== Plasma metabolites of uninfected female 129S1/SvImJ mice (rows 1–225 of 676) ==

Blood was taken by cardiac puncture from uninfected female 129S1/SvImJ mice that had received a vehicle injection instead of Plasmodium chabaudi-infected red cells. They served as controls in a survey of how plasma metabolism responds to rodent malaria across eight genetically diverse inbred mouse strains. Metabolites were profiled by untargeted gas and liquid chromatography–mass spectrometry.

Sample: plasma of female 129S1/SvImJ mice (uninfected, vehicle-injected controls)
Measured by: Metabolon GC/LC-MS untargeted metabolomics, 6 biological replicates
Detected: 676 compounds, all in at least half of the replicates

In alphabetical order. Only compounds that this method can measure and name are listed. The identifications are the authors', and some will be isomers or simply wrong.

1,2,3-Benzenetriol sulfate
1,5-Anhydroglucitol
1-Carboxyethylisoleucine
1-Carboxyethylleucine
1-Carboxyethylphenylalanine
1-Carboxyethyltyrosine  detected in 5 of 6
1-Carboxyethylvaline
1-Methyl-4-imidazoleacetic acid
1-Methyl-5-imidazoleacetic acid
1-Methyladenosine
1-Methylhistamine
1-Methylhistidine
1-Methylinosine
1-Methylnicotinamide
1-Pyrroline-5-carboxylic acid
1-Ribosylimidazoleacetic acid (tentative)
12,13-DiHOME  detected in 5 of 6
12-HEPE
12-HETE
12-HHTrE  detected in 4 of 6
13-HODE or 9-HODE
14-HDoHE or 17-HDoHE
16-Hydroxypalmitic acid
18-Methylnonadecanoic acid
2'-Deoxycytidine
2'-Deoxyuridine
2'-O-Methylcytidine
2'-O-Methyluridine
2,3-Dihydroxy-5-methylthio-4-pentenoic acid (tentative)
2,3-Dihydroxyisovaleric acid
2,6-Dihydroxybenzoic acid
2,8-Quinolinediol sulfate
2-(4-Hydroxyphenyl)propionic acid
2-Aminoadipic acid  detected in 5 of 6
2-Aminoheptanoic acid
2-Aminooctanoic acid
2-Aminophenol sulfate
2-Butenoylglycine
2-Hydroxy-3-methylvaleric acid
2-Hydroxyadipic acid  detected in 5 of 6
2-Hydroxybutyric acid or 2-Hydroxyisobutyric acid
2-Hydroxydecanoic acid
2-Hydroxyglutaric acid
2-Hydroxyisocaproic acid  detected in 5 of 6
2-Hydroxyisovaleric acid
2-Hydroxylauric acid
2-Hydroxyoctanoic acid
2-Hydroxypalmitic acid
2-Hydroxyphenylacetic acid
2-Hydroxystearic acid
2-Isopropylmalic acid
2-Methylbutyrylglycine  detected in 5 of 6
2-Oxindole-3-acetic acid
2-Oxoadipic acid
2-Oxoarginine (tentative)
2-Oxoglutaric acid
2S,3R-Dihydroxybutyric acid  detected in 4 of 6
3,4-Dihydroxybutyric acid
3-(3-Hydroxyphenyl)propionic acid
3-(3-Hydroxyphenyl)propionic acid sulfate
3-(4-Hydroxyphenyl)lactic acid
3-(4-Hydroxyphenyl)propionic acid
3-Acetylphenol sulfate  detected in 4 of 6
3-Hydroxy-2-ethylpropionic acid
3-Hydroxy-3-methylglutaric acid
3-Hydroxyadipic acid (tentative)
3-Hydroxybutyric acid
3-Hydroxycinnamic acid sulfate
3-Hydroxydecanoic acid
3-Hydroxydodecanoic acid
3-Hydroxyhexadecanoic acid  detected in 3 of 6
3-Hydroxyhexanoic acid
3-Hydroxyisobutyric acid  detected in 3 of 6
3-Hydroxyisovaleric acid
3-Hydroxyoctanoic acid
3-Hydroxyoleic acid (tentative)
3-Hydroxypropylmercapturic acid  detected in 5 of 6
3-Hydroxysebacic acid
3-Hydroxystearic acid
3-Hydroxytetradecanoic acid
3-Methoxytyrosine
3-Methyl-2-oxobutanoic acid
3-Methyl-2-oxopentanoic acid
3-Methyladipic acid  detected in 3 of 6
3-Methylcrotonylglycine
3-Methylglutaconic acid
3-Methylhistidine
3-Phosphoglyceric acid
3-Ureidopropionic acid
4-Acetamidobutanoic acid
4-Guanidinobutanoic acid
4-Hydroxybenzaldehyde  detected in 3 of 6
4-Hydroxybutyric acid
4-Hydroxycinnamic acid
4-Hydroxycinnamic acid sulfate
4-Hydroxyhippuric acid
4-Hydroxyphenylacetic acid  detected in 5 of 6
4-Hydroxyphenylacetic acid sulfate
4-Hydroxyphenylpyruvic acid
4-Methoxyphenol sulfate  detected in 4 of 6
4-Methyl-2-oxopentanoic acid
4-Methylcatechol sulfate
4-Methylhexanoylglycine  detected in 4 of 6
4-Pyridoxic acid
4-Vinylphenol sulfate
5'-Methylthioadenosine
5,6-Dihydrouracil
5,6-Dihydrouridine
5-Hydroxyhexanoic acid
5-Hydroxyindoleacetic acid
5-Hydroxylysine  detected in 3 of 6
5-Methyl-2'-deoxycytidine
5-Methylcytidine  detected in 4 of 6
5-Methyluridine
6-Hydroxyindole sulfate
7-Methylguanine
7alpha-Hydroxy-3-oxo-4-cholestenoic acid
9,10-DiHOME
Adenine
Adipic acid
ADMA or SDMA
ADP-ribose
Alanine
Allantoin
alpha-Ketoglutaramate (tentative)
alpha-Tocopherol
AMP
Anserine
Arabinose  detected in 5 of 6
Arabitol or Xylitol
Arabonic acid or Xylonic acid
Arachidonic acid
Arginine
Argininic acid (tentative)  detected in 5 of 6
Asparagine
Aspartic acid
Azelaic acid
Benzoic acid
beta-Muricholic acid  detected in 5 of 6
beta-Sitosterol
Betaine
Bilirubin  detected in 5 of 6
Bilirubin (tentative)  detected in 5 of 6
Biliverdin
Biopterin
Butyrylglycine
C-Glycosyltryptophan
Caffeic acid sulfate
cAMP
Campesterol
CAR 10:0
CAR 10:1
CAR 12:0
CAR 12:1
CAR 14:0
CAR 14:1 (tentative)
CAR 15:0 (tentative)
CAR 16:0
CAR 16:0;OH
CAR 16:1 (tentative)
CAR 17:0 (tentative)
CAR 18:0
CAR 18:1
CAR 18:1;DC (tentative)
CAR 18:1;OH
CAR 18:2 (tentative)
CAR 18:3 (tentative)
CAR 20:0 (tentative)
CAR 20:1 (tentative)
CAR 20:2 (tentative)
CAR 20:3 (tentative)
CAR 20:4
CAR 22:0 (tentative)
CAR 22:1 (tentative)
CAR 24:0 (tentative)
CAR 24:1 (tentative)
CAR 2:0
CAR 3:0
CAR 3:0;DC  detected in 5 of 6
CAR 4:0
CAR 4:0;OH
CAR 5:0
CAR 5:0;DC
CAR 6:0
CAR 6:0;DC
CAR 6:0;OH
CAR 8:0
CAR 8:0;DC  detected in 4 of 6
Carboxyethyl-GABA
Carnitine
Carnosine
Carotene diol
Catechol sulfate
Cer 17:1;O2/16:0 (tentative)
Cer 18:0;O2/16:0
Cer 18:1;O2/16:0
Cer 18:1;O2/18:0 (tentative)
Cer 18:1;O2/24:2 (tentative)
Cer 18:2;O2/22:0 (tentative)
Cer 38:1;O2 (tentative)
Cer 40:2;O2 (tentative)
Cholest-4-en-3-one
Cholesterol
Choline
Citric acid
Citrulline
CMPF (tentative)
Corticosterone
Creatine
Creatinine
Cysteine
Cysteine-glutathione disulfide
Cystine
Cytidine
Cytosine
Daidzein
Daidzein 7-O-glucuronide
Daidzein sulfate
Deoxycarnitine
Deoxycholic acid
DG 16:0_18:1 (tentative)
DG 16:0_18:2 (tentative)
DG 16:0_18:3 (tentative)
DG 16:0_20:4 (tentative)
DG 16:1_18:2 (tentative)

Besides amino acids, acylcarnitines, sphingomyelins and other phospholipids, the list includes the soy isoflavones genistein and daidzein and the gut-microbial product equol, which come from the plant-based chow. Heme may partly reflect red-cell lysis during collection.